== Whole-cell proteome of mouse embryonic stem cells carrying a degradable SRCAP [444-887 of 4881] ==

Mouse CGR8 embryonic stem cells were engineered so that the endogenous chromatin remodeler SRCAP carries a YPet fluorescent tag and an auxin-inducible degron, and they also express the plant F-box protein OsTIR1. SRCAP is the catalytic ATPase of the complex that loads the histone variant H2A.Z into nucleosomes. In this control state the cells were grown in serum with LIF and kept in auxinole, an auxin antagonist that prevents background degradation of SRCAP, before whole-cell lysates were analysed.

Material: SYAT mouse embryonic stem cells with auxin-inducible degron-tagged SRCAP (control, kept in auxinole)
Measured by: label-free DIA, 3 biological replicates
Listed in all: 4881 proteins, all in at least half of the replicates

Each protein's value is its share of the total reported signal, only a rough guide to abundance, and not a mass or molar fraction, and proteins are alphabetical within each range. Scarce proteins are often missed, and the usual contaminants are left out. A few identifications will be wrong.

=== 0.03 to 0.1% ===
Long-chain-fatty-acid--CoA ligase 4 (Acsl4)
Aldo-keto reductase family 1 member A1 (Akr1a1)
Cyclin-dependent kinase 11B (Cdk11b)
Catenin alpha-1 (Ctnna1)
DNA damage-binding protein 1 (Ddb1)
ATP-dependent RNA helicase DDX1 (Ddx1)
RNA helicase (Ddx23)
Developmentally-regulated GTP-binding protein 1 (Drg1)
Deoxyuridine 5'-triphosphate nucleotidohydrolase (Dut)
Eukaryotic translation initiation factor 3 subunit G (Eif3g)
Glutaredoxin-3 (Glrx3)
Glucose-6-phosphate isomerase (Gpi)
Eukaryotic peptide chain release factor GTP-binding subunit ERF3A (Gspt1)
Host cell factor 1 (Hcfc1)
Hexokinase-2 (Hk2)
MORC family CW-type zinc finger protein 3 (Morc3)
Nucleus accumbens-associated protein 1 (Nacc1)
Nucleolar protein 6 (Nol6)
Nucleoporin 205 (Nup205)
26S proteasome non-ATPase regulatory subunit 12 (Psmd12)
26S proteasome non-ATPase regulatory subunit 7 (Psmd7)
RNA-binding protein Raly (Raly)
Arginine--tRNA ligase, cytoplasmic (Rars1)
Sal-like protein 4 (Sall4)
Splicing factor 3B subunit 3 (Sf3b3)
Small ubiquitin-related modifier 2 (Sumo2)
Transcription elongation regulator 1 (Tcerg1)
Tropomyosin alpha-4 chain (Tpm4)
Transformation/transcription domain-associated protein (Trrap)
Elongation factor Tu, mitochondrial (Tufm)

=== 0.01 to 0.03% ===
Alanine--tRNA ligase, cytoplasmic (Aars1)
Protein AATF (Aatf)
Activator of basal transcription 1 (Abt1)
Aconitate hydratase, mitochondrial (Aco2)
Beta-actin-like protein 2 (Actbl2)
Adenosine kinase (Adk)
Activity-dependent neuroprotector homeobox protein (Adnp)
Adenylosuccinate synthetase isozyme 2 (Adss2)
Protein ELYS (Ahctf1)
Activator of 90 kDa heat shock protein ATPase homolog 1 (Ahsa1)
Aminoacyl tRNA synthase complex-interacting multifunctional protein 1 (Aimp1)
Aminoacyl tRNA synthase complex-interacting multifunctional protein 2 (Aimp2)
Adenylate kinase 2, mitochondrial (Ak2)
A-kinase anchor protein 12 (Akap12)
Aldehyde dehydrogenase, mitochondrial (Aldh2)
4-trimethylaminobutyraldehyde dehydrogenase (Aldh9a1)
Aminomethyltransferase, mitochondrial (Amt)
Acidic leucine-rich nuclear phosphoprotein 32 family member B (Anp32b)
Annexin A11 (Anxa11)
Coatomer subunit delta (Arcn1)
ADP-ribosylation factor 1 (Arf1)
Armadillo repeat-containing protein 6 (Armc6)
Actin-related protein 2/3 complex subunit 5 (Arpc5)
Sodium/potassium-transporting ATPase subunit alpha-1 (Atp1a1)
Sarcoplasmic/endoplasmic reticulum calcium ATPase 2 (Atp2a2)
ATP synthase F(0) complex subunit f, mitochondrial (Atp5mf)
ATP synthase F(0) complex subunit g, mitochondrial (Atp5mg)
ATP synthase peripheral stalk subunit F6, mitochondrial (Atp5pf)
V-type proton ATPase catalytic subunit A (Atp6v1a)
V-type proton ATPase subunit F (Atp6v1f)
Transcriptional regulator ATRX (Atrx)
BAG family molecular chaperone regulator 5 (Bag5)
Apoptosis regulator BAX (Bax)
Bcl-2-associated transcription factor 1 (Bclaf1)
BolA-like protein 2 (Bola2)
Bromodomain-containing protein 4 (Brd4)
Mitotic checkpoint protein BUB3 (Bub3)
Bystin (Bysl)
eIF5-mimic protein 2 (Bzw1)
eIF5-mimic protein 1 (Bzw2)
Complement component 1 Q subcomponent-binding protein, mitochondrial (C1qbp)
F-actin-capping protein subunit alpha-1 (Capza1)
F-actin-capping protein subunit beta (Capzb)
Carbonyl reductase [NADPH] 1 (Cbr1)
Carbonyl reductase [NADPH] 3 (Cbr3)
Chromobox protein homolog 1 (Cbx1)
Chromobox protein homolog 5 (Cbx5)
Cell division cycle and apoptosis regulator protein 1 (Ccar1)
Cell division cycle 5-like protein (Cdc5l)
Parafibromin (Cdc73)
Cyclin-dependent kinase 1 (Cdk1)
Cyclin-dependent kinase 12 (Cdk12)
CUGBP Elav-like family member 1 (Celf1)
Craniofacial development protein 1 (Cfdp1)
Chromosome alignment-maintaining phosphoprotein 1 (Champ1)
Serine/threonine-protein kinase Chk1 (Chek1)
Calcium homeostasis endoplasmic reticulum protein (Cherp)
Cysteine and histidine-rich domain-containing protein 1 (Chordc1)
Cytoskeleton-associated protein 5 (Ckap5)
Methylosome subunit pICln (Clns1a)
Clathrin light chain A (Clta)
UMP-CMP kinase (Cmpk1)
Calponin-2 (Cnn2)
Coatomer subunit alpha (Copa)
COP9 signalosome complex subunit 2 (Cops2)
Cytochrome c oxidase subunit 5B, mitochondrial (Cox5b)
Cytochrome c oxidase subunit 6B1 (Cox6b1)
Cleavage and polyadenylation specificity factor subunit 6 (Cpsf6)
Crk-like protein (Crkl)
Dihydropyrimidinase-related protein 1 (Crmp1)
Exportin-2 (Cse1l)
Cystatin-B (Cstb)
Cleavage stimulation factor subunit 2 (Cstf2)
Cleavage stimulation factor subunit 3 (Cstf3)
Beta-catenin-like protein 1 (Ctnnbl1)
Dynactin subunit 2 (Dctn2)
D-dopachrome decarboxylase (Ddt)
Probable ATP-dependent RNA helicase DDX17 (Ddx17)
ATP-dependent RNA helicase DDX18 (Ddx18)
ATP-dependent RNA helicase DDX24 (Ddx24)
Probable ATP-dependent RNA helicase DDX27 (Ddx27)
Probable ATP-dependent RNA helicase DDX46 (Ddx46)
ATP-dependent RNA helicase DDX54 (Ddx54)
Probable ATP-dependent RNA helicase DDX56 (Ddx56)
Probable ATP-dependent RNA helicase DDX6 (Ddx6)
Protein DEK (Dek)
Exosome complex exonuclease RRP44 (Dis3)
Dihydrolipoyl dehydrogenase, mitochondrial (Dld)
DnaJ homolog subfamily A member 1 (Dnaja1)
DnaJ homolog subfamily A member 2 (Dnaja2)
DnaJ homolog subfamily C member 7 (Dnajc7)
DnaJ homolog subfamily C member 8 (Dnajc8)
DnaJ homolog subfamily C member 9 (Dnajc9)
DNA (cytosine-5)-methyltransferase 1 (Dnmt1)
DNA (cytosine-5)-methyltransferase 3A (Dnmt3a)
Deoxynucleotidyltransferase terminal-interacting protein 2 (Dnttip2)
Developmental pluripotency-associated protein 5A (Dppa5a)
Protein dpy-30 homolog (Dpy30)
Cytoplasmic dynein 1 heavy chain 1 (Dync1h1)
Probable rRNA-processing protein EBP2 (Ebna1bp2)
Enhancer of mRNA-decapping protein 4 (Edc4)
Eukaryotic translation initiation factor 2A (Eif2a)
Eukaryotic translation initiation factor 2D (Eif2d)
Eukaryotic translation initiation factor 3 subunit B (Eif3b)
Eukaryotic translation initiation factor 3 subunit D (Eif3d)
Eukaryotic translation initiation factor 3 subunit E (Eif3e)
Eukaryotic translation initiation factor 3 subunit I (Eif3i)
Eukaryotic translation initiation factor 3 subunit J-A (Eif3j1/Eif3j2)
Eukaryotic translation initiation factor 3 subunit L (Eif3l)
Eukaryotic initiation factor 4A-II (Eif4a2)
Eukaryotic translation initiation factor 4B (Eif4b)
Eukaryotic translation initiation factor 4E-binding protein 1 (Eif4ebp1)
Eukaryotic translation initiation factor 4 gamma 2 (Eif4g2)
Eukaryotic translation initiation factor 4H (Eif4h)
Embigin (Emb)
Ectonucleotide pyrophosphatase/phosphodiesterase family member 3 (Enpp3)
Steroid hormone receptor ERR2 (Esrrb)
Electron transfer flavoprotein subunit alpha, mitochondrial (Etfa)
RNA-binding protein EWS (Ewsr1)
Exosome complex component 10 (Exosc10)
Phenylalanine--tRNA ligase alpha subunit (Farsa)
Fatty acid synthase (Fasn)
Flap endonuclease 1 (Fen1)
Pre-mRNA 3'-end-processing factor FIP1 (Fip1l1)
Filamin-A (Flna)
Ferritin light chain 1 (Ftl1)
pre-rRNA 2'-O-ribose RNA methyltransferase FTSJ3 (Ftsj3)
Far upstream element (FUSE)-binding protein 3 (Fubp3)
Glutamate--cysteine ligase regulatory subunit (Gclm)
Stalled ribosome sensor GCN1 (Gcn1)
Elongation factor G, mitochondrial (Gfm1)
GDP-L-fucose synthase (Gfus)
Glyoxalase domain-containing protein 4 (Glod4)
Cytokine-like nuclear factor N-PAC (Glyr1)
GMP synthase [glutamine-hydrolyzing] (Gmps)
Guanine nucleotide-binding protein subunit alpha-13 (Gna13)
Guanine nucleotide-binding protein G(i) subunit alpha-2 (Gnai2)
Guanine nucleotide-binding protein G(I)/G(S)/G(T) subunit beta-1 (Gnb1)
Guanine nucleotide-binding protein-like 3-like protein (Gnl3l)
Aspartate aminotransferase, cytoplasmic (Got1)
COP9 signalosome complex subunit 1 (Gps1)
Glutathione peroxidase 1 (Gpx1)
Glyoxylate reductase/hydroxypyruvate reductase (Grhpr)
GrpE protein homolog 1, mitochondrial (Grpel1)
Glutathione S-transferase Mu 1 (Gstm1)
Glutathione S-transferase omega-1 (Gsto1)
Glutathione S-transferase P 1 (Gstp1)
General transcription factor II-I (Gtf2i)
Histidine--tRNA ligase, cytoplasmic (Hars1)
Histone deacetylase 1 (Hdac1)
HEAT repeat-containing protein 1 (Heatr1)
Lymphocyte-specific helicase (Hells)
High mobility group protein HMG-I/HMG-Y (Hmga1)
Heterogeneous nuclear ribonucleoprotein R (Hnrnpr)
Heterogeneous nuclear ribonucleoprotein U-like protein 2 (Hnrnpul2)
3-hydroxyacyl-CoA dehydrogenase type-2 (Hsd17b10)
Protein Red (Ik)
Interleukin enhancer-binding factor 2 (Ilf2)
Interferon-stimulated 20 kDa exonuclease-like 2 (Isg20l2)
Inositol-3-phosphate synthase 1 (Isyna1)
Integrin beta-1 (Itgb1)
Protein Jumonji (Jarid2)
Jupiter microtubule associated homolog 2 (Jpt2)
Lysine--tRNA ligase (Kars1)
Far upstream element-binding protein 2 (Khsrp)
Chromosome-associated kinesin KIF4 (Kif4)
Lysine-rich nucleolar protein 1 (Knop1)
KRR1 small subunit processome component homolog (Krr1)
Laminin subunit beta-1 (Lamb1)
Ragulator complex protein LAMTOR1 (Lamtor1)
LIM and SH3 domain protein 1 (Lasp1)
L-lactate dehydrogenase B chain (Ldhb)
DNA ligase 1 (Lig1)
DNA ligase 3 (Lig3)
Lon protease homolog 2, peroxisomal (Lonp2)
Leucine-rich PPR motif-containing protein, mitochondrial (Lrpprc)
Leucine-rich repeat-containing protein 47 (Lrrc47)
Leucine-rich repeat and WD repeat-containing protein 1 (LRWD1)
U6 snRNA-associated Sm-like protein LSm3 (Lsm3)
U6 snRNA-associated Sm-like protein LSm7 (Lsm7)
Leukotriene A-4 hydrolase (Lta4h)
Putative RNA-binding protein Luc7-like 1 (Luc7l)
Acyl-protein thioesterase 1 (Lypla1)
Protein MAK16 homolog (Mak16)
Microtubule-associated protein 1 light chain 3 beta (Map1lc3b)
Microtubule-associated protein 4 (Map4)
Microtubule-associated protein RP/EB family member 1 (Mapre1)
Methionine--tRNA ligase, cytoplasmic (Mars1)
S-adenosylmethionine synthase isoform type-2 (Mat2a)
DNA replication licensing factor MCM2 (Mcm2)
DNA replication licensing factor MCM4 (Mcm4)
DNA replication licensing factor MCM6 (Mcm6)
DNA replication licensing factor MCM7 (Mcm7)
Midasin (Mdn1)
Mortality factor 4-like protein 2 (Morf4l2)
Mannose-P-dolichol utilization defect 1 protein (Mpdu1)
Large ribosomal subunit protein bL12m (Mrpl12)
Metastasis-associated protein MTA2 (Mta2)
Monofunctional C1-tetrahydrofolate synthase, mitochondrial (Mthfd1l)
Bifunctional methylenetetrahydrofolate dehydrogenase/cyclohydrolase, mitochondrial (Mthfd2)
Myotubularin-related protein 9 (Mtmr9)
Myotrophin (Mtpn)
Exosome RNA helicase MTR4 (Mtrex)
Myosin, light chain 12A, regulatory, non-sarcomeric (Myl12a)
N-alpha-acetyltransferase 10 (Naa10)
N-alpha-acetyltransferase 15, NatA auxiliary subunit (Naa15)
N-alpha-acetyltransferase 50 (Naa50)
Nicotinamide phosphoribosyltransferase (Nampt)
Nucleosome assembly protein 1-like 4 (Nap1l4)
Asparagine--tRNA ligase, cytoplasmic (Nars1)
RNA cytidine acetyltransferase (Nat10)
Cytochrome c oxidase subunit NDUFA4 (Ndufa4)
E3 ubiquitin-protein ligase NEDD4 (Nedd4)
NFU1 iron-sulfur cluster scaffold homolog, mitochondrial (Nfu1)
H/ACA ribonucleoprotein complex subunit 2 (Nhp2)
RNA-binding protein NOB1 (Nob1)
Nucleolar complex protein 3 homolog (Noc3l)
Nucleolar protein 58 (Nop58)
GTPase NRas (Nras)
Ribosome biogenesis protein NSA2 homolog (Nsa2)
ADP-sugar pyrophosphatase (Nudt5)
Nuclear mitotic apparatus protein 1 (Numa1)
Nucleoporin NUP35 (Nup35)
Nuclear pore complex protein Nup54 (Nup54)
Nuclear pore glycoprotein p62 (Nup62)
Nuclear pore complex protein Nup98-Nup96 (Nup98)
UDP-N-acetylglucosamine--peptide N-acetylglucosaminyltransferase 110 kDa subunit (Ogt)
Serine/threonine-protein kinase OSR1 (Oxsr1)
Polyadenylate-binding protein (Pabpc4)
Polyadenylate-binding protein 2 (Pabpn1)
Serine/threonine-protein kinase PAK 2 (Pak2)
PAX3- and PAX7-binding protein 1 (Paxbp1)
28 kDa heat- and acid-stable phosphoprotein (Pdap1)
Pyruvate dehydrogenase E1 component subunit alpha, somatic form, mitochondrial (Pdha1)
Protein disulfide-isomerase A4 (Pdia4)
PDZ and LIM domain protein 1 (Pdlim1)
Proline-, glutamic acid- and leucine-rich protein 1 (Pelp1)
Pescadillo homolog (Pes1)
Phosphoribosylformylglycinamidine synthase (Pfas)
Prefoldin subunit 1 (Pfdn1)
6-phosphogluconate dehydrogenase, decarboxylating (Pgd)
Serine/threonine-protein kinase PLK1 (Plk1)
Pyridoxal phosphate homeostasis protein (Plpbp)
Protein PML (Pml)
Purine nucleoside phosphorylase (Pnp)
Polymerase delta-interacting protein 3 (Poldip3)
DNA-directed RNA polymerases I, II, and III subunit RPABC4 (Polr2k)
DNA-directed RNA polymerases I, II, and III subunit RPABC5 (Polr2l)
Suppressor of SWI4 1 homolog (Ppan)
Peptidyl-prolyl cis-trans isomerase B (Ppib)
Protein phosphatase 1G (Ppm1g)
Serine/threonine-protein phosphatase PP1-alpha catalytic subunit (Ppp1ca)
Serine/threonine-protein phosphatase PP1-gamma catalytic subunit (Ppp1cc)
Protein phosphatase 1 regulatory subunit 7 (Ppp1r7)
Glucosidase 2 subunit beta (Prkcsh)
Protein arginine N-methyltransferase 1 (Prmt1)
Protein arginine N-methyltransferase 5 (Prmt5)
U4/U6 small nuclear ribonucleoprotein Prp3 (Prpf3)
U4/U6 small nuclear ribonucleoprotein Prp4 (Prpf4)
Ribose-phosphate pyrophosphokinase 2 (Prps2)
Prosaposin (Psap)
Proteasome subunit alpha type-2 (Psma2)
Proteasome subunit alpha type-3 (Psma3)
Proteasome subunit alpha type-4 (Psma4)
Proteasome subunit beta type-3 (Psmb3)
26S proteasome regulatory subunit 4 (Psmc1)
26S proteasome regulatory subunit 6B (Psmc4)
26S proteasome regulatory subunit 10B (Psmc6)
26S proteasome non-ATPase regulatory subunit 1 (Psmd1)
26S proteasome non-ATPase regulatory subunit 11 (Psmd11)
26S proteasome non-ATPase regulatory subunit 13 (Psmd13)
26S proteasome non-ATPase regulatory subunit 6 (Psmd6)
Polypyrimidine tract-binding protein 2 (Ptbp2)
Pumilio homolog 3 (Pum3)
Periodic tryptophan protein 2 homolog (Pwp2)
Pyrroline-5-carboxylate reductase 2 (Pycr2)
Dihydropteridine reductase (Qdpr)
Ras-related protein Rab-11B (Rab11b)
Ras-related protein Rab-18 (Rab18)
Ras-related protein Rab-7a (Rab7a)
Ras-related C3 botulinum toxin substrate 1 (Rac1)
UV excision repair protein RAD23 homolog B (Rad23b)
Ran-binding protein 3 (Ranbp3)
Ras-related protein Rap-1b (Rap1b)
Ribonucleoprotein PTB-binding 1 (Raver1)
Histone-binding protein RBBP4 (Rbbp4)
Splicing factor 45 (Rbm17)
Probable RNA-binding protein 19 (Rbm19)
RNA-binding protein 25 (Rbm25)
RNA-binding protein 27 (Rbm27)
RNA-binding protein 3 (Rbm3)
RNA-binding protein 8A (Rbm8a)
Transforming protein RhoA (Rhoa)
Replication protein A 70 kDa DNA-binding subunit (Rpa1)
Replication protein A 14 kDa subunit (Rpa3)
Ribosome production factor 1 (Rpf1)
Ribosomal protein eL22-like 1 (Rpl22l1)
Large ribosomal subunit protein eL28 (Rpl28)
Large ribosomal subunit protein uL30-like 1 (Rpl7l1)
Dolichyl-diphosphooligosaccharide--protein glycosyltransferase subunit 1 (Rpn1)
Regulation of nuclear pre-mRNA domain-containing protein 1B (Rprd1b)
Small ribosomal subunit protein eS26 (Rps26)
Small ribosomal subunit protein eS27 (Rps27)
Small ribosomal subunit protein eS28 (Rps28)
Ribosomal protein S6 kinase alpha-1 (Rps6ka1)
RRP12-like protein (Rrp12)
Ribosome biogenesis regulatory protein homolog (Rrs1)
RNA transcription, translation and transport factor protein (RTRAF)
RuvB-like 2 (Ruvbl2)
Scaffold attachment factor B1 (Safb)
Small COPII coat GTPase SAR1A (Sar1a)
Serine--tRNA ligase, cytoplasmic (Sars1)
Vesicle-trafficking protein SEC22b (Sec22b)
Septin-2 (Septin2)
Septin-7 (Septin7)
Splicing factor 3A subunit 1 (Sf3a1)
Splicing factor 3A subunit 2 (Sf3a2)
Splicing factor 3A subunit 3 (Sf3a3)
Splicing factor 3B subunit 1 (Sf3b1)
Splicing factor 3B subunit 2 (Sf3b2)
Small glutamine-rich tetratricopeptide repeat-containing protein alpha (Sgta)
Serine hydroxymethyltransferase, cytosolic (Shmt1)
S-phase kinase-associated protein 1 (Skp1)
SWI/SNF-related matrix-associated actin-dependent regulator of chromatin subfamily D member 1 (Smarcd1)
Structural maintenance of chromosomes protein 1A (Smc1a)
Structural maintenance of chromosomes protein 2 (Smc2)
Structural maintenance of chromosomes protein 4 (Smc4)
Survival of motor neuron-related-splicing factor 30 (Smndc1)
U5 small nuclear ribonucleoprotein 200 kDa helicase (Snrnp200)
U2 small nuclear ribonucleoprotein A' (Snrpa1)
U1 small nuclear ribonucleoprotein C (Snrpc)
Small nuclear ribonucleoprotein E (Snrpe)
Small nuclear ribonucleoprotein F (Snrpf)
Superoxide dismutase [Mn], mitochondrial (Sod2)
Sepiapterin reductase (Spr)
Spectrin alpha chain, non-erythrocytic 1 (Sptan1)
Signal recognition particle 14 kDa protein (Srp14)
Signal recognition particle subunit SRP68 (Srp68)
Signal recognition particle 9 kDa protein (Srp9)
Serrate RNA effector molecule homolog (Srrt)
Serine and arginine-rich-splicing factor 11 (Srsf11)
Serine/arginine-rich splicing factor 2 (Srsf2)
Serine/arginine-rich splicing factor 5 (Srsf5)
Single-stranded DNA-binding protein, mitochondrial (Ssbp1)
Succinate--CoA ligase [ADP/GDP-forming] subunit alpha, mitochondrial (Suclg1)
Protein SGT1 homolog (Sugt1)
Transcription elongation factor SPT4-A (Supt4h1a/Supt4h1b)
Transcription elongation factor SPT5 (Supt5h)
Transcription elongation factor SPT6 (Supt6h)
Transgelin-2 (Tagln2)
Transcription elongation factor A protein 1 (Tcea1)
Treacle protein (Tcof1)
Testis-expressed protein 10 (Tex10)
Transferrin receptor protein 1 (Tfrc)
THO complex subunit 1 (Thoc1)
Thyroid hormone receptor-associated protein 3 (Thrap3)
Mitochondrial import inner membrane translocase subunit Tim13 (Timm13)
Tight junction protein 2 (Tjp2)
Talin-1 (Tln1)
Translation machinery-associated protein 16 (Tma16)
Transportin-1 (Tnpo1)
Mitochondrial import receptor subunit TOM34 (Tomm34)
Mitochondrial import receptor subunit TOM40 homolog (Tomm40)
Mitochondrial import receptor subunit TOM70 (Tomm70)
Tumor protein D52 (Tpd52)
Tropomyosin alpha-1 chain (Tpm1)
Nucleoprotein TPR (Tpr)
Transformer-2 protein homolog beta (Tra2b)
E3 ubiquitin-protein ligase TRIP12 (Trip12)
Pre-rRNA-processing protein TSR1 homolog (Tsr1)
Tubulin beta-6 chain (Tubb6)
Thioredoxin domain-containing protein 12 (Txndc12)
Thioredoxin reductase 1, cytoplasmic (Txnrd1)
Ubiquitin-conjugating enzyme E2 C (Ube2c)
Ubiquitin-conjugating enzyme E2 D3 (Ube2d3/Ube2d2)
Ubiquitin-conjugating enzyme E2 L3 (Ube2l3)
NEDD8-conjugating enzyme Ubc12 (Ube2m)
Ubiquitin-like domain-containing CTD phosphatase 1 (Ublcp1)
Ubiquilin-1 (Ubqln1)
Nucleolar transcription factor 1 (Ubtf)
Ubiquitin carboxyl-terminal hydrolase isozyme L1 (Uchl1)
Uridine 5'-monophosphate synthase (Umps)
Uridine phosphorylase 1 (Upp1)
Ubiquitin carboxyl-terminal hydrolase 10 (Usp10)
Ubiquitin carboxyl-terminal hydrolase 14 (Usp14)
Ubiquitin carboxyl-terminal hydrolase 39 (Usp39)
Ubiquitin carboxyl-terminal hydrolase 5 (Usp5)
Undifferentiated embryonic cell transcription factor 1 (Utf1)
U3 small nucleolar RNA-associated protein 14 homolog A (Utp14a)
Small subunit processome component 20 homolog (Utp20)
Vesicle-associated membrane protein-associated protein A (Vapa)
Vesicle-associated membrane protein-associated protein B (Vapb)
Valine--tRNA ligase (Vars1)
Synaptic vesicle membrane protein VAT-1 homolog (Vat1)
Non-selective voltage-gated ion channel VDAC3 (Vdac3)
Vimentin (Vim)
Tryptophan--tRNA ligase, cytoplasmic (Wars1)
WD repeat-containing protein 26 (Wdr26)
WD repeat domain 36 (Wdr36)
Exportin-1 (Xpo1)
Exportin-T (Xpot)
Tyrosine--tRNA ligase, cytoplasmic (Yars1)
Y-box-binding protein 1 (Ybx1)
YTH domain-containing protein 1 (Ythdc1)
YTH domain-containing family protein 1 (Ythdf1)
YTH domain-containing family protein 3 (Ythdf3)
14-3-3 protein beta/alpha (Ywhab)
14-3-3 protein eta (Ywhah)
14-3-3 protein theta (Ywhaq)
Zinc finger CCCH domain-containing protein 11A (Zc3h11a)
Zinc finger CCHC domain-containing protein 8 (Zcchc8)
Zinc finger homeobox protein 3 (Zfhx3)
Zinc finger protein 706 (Znf706)
Protein ZNRD2 (Znrd2)